WAC – WW domain-containing protein in Gallus gallus

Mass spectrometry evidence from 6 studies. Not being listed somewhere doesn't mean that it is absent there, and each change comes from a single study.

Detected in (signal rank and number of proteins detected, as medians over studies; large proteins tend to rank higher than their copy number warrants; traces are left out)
* DT40 cells  #2300 of 6100 (1 study)
* midbrain  #2500 of 5800 (1 study)
* bursa of Fabricius (Gallus gallus with Reticuloendotheliosis virus)  #3100 of 5600 (1 study)
* chondrogenic micromass culture  #4000 of 5900 (1 study)

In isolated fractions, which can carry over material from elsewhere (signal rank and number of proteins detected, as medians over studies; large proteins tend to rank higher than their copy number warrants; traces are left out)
* DT40 cells, chromatin  #970 of 5700 (1 study)

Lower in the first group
* day 6 vs day 1 of chondrogenic culture — chondrogenic micromass cultures from chicken embryonic limb bud chondroprogenitor cells — 3.7-fold (n=3)

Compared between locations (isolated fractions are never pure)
* migrasomes (collagen) vs cell body — Gallus gallus embryo cells — 2.2-fold lower (n=3)
* migrasomes (trypsin) vs cell body — Gallus gallus embryo cells — 2.5-fold lower (n=2)